Title: Oryza sativa OJ1119_C05.21-1 (Aminoimidazolecarboximide ribonucleotide transformylase)

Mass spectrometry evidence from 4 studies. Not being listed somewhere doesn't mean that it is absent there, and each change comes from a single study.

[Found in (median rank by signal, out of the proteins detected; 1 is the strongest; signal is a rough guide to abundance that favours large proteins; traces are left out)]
- cultured cells [no. 620 of 1900 (1 study)]
- seed [no. 1300 of 6000 (1 study)]
- leaf [no. 1500 of 7800 (3 studies, 1100 to 2400)]